**Arabidopsis thaliana At3g44190 (F26G5_140) [Q9LXP4]**

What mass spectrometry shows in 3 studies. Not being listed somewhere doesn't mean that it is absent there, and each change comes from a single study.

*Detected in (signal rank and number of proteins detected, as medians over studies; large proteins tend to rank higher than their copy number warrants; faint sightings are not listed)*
seedling: rank 4200 of 6800 (1 study)
whole plant: rank 6300 of 10000 (1 study)

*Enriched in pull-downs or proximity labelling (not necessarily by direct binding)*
YFP-RH3 pull-down vs untransformed control, Pst DC3000 (HopZ1a) inoculated [anti-GFP pull-downs from leaves of adult Arabidopsis thaliana plants inoculated with Pseudomonas syringae pv. tomato DC3000 (HopZ1a)]: quantified only in RH3 HopZ1a (n=3)